== rpoD (RNA polymerase sigma factor RpoD) in Helicobacter pylori [Q9ZMY3] ==

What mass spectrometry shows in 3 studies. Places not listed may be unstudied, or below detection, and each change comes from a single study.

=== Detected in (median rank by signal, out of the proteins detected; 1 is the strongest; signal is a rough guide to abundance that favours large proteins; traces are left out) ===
- cultured cells: #220 of 1100 (3 studies, 150 to 390)

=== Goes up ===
- trypsin shaving vs no trypsin, 10 min, unfixed cells, in shaving supernatant of live Helicobacter pylori strain J99 cells: 3.8× (n=4)
- trypsin shaving vs no trypsin, 20 min, unfixed cells, in shaving supernatant of live Helicobacter pylori strain J99 cells: 4.5× (n=4)
- trypsin shaving vs no trypsin, 30 min, unfixed cells, in shaving supernatant of live Helicobacter pylori strain J99 cells: 4.3× (n=4)